## Hordeum vulgare 60S ribosomal protein L27 (A0A287WPQ1)

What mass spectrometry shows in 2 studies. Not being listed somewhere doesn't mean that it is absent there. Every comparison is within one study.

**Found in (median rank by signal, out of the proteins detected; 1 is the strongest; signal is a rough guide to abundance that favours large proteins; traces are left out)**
root  rank 160 of 1900 (1 study)
shoot  rank 170 of 1800 (1 study)
root tip  rank 1000 of 3900 (1 study)

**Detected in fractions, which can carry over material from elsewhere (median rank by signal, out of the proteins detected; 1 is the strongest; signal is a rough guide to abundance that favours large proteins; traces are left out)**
root tip, chromosome-depleted fraction  rank 200 of 4200 (1 study)
root tip, chromosomes  rank 460 of 3400 (1 study)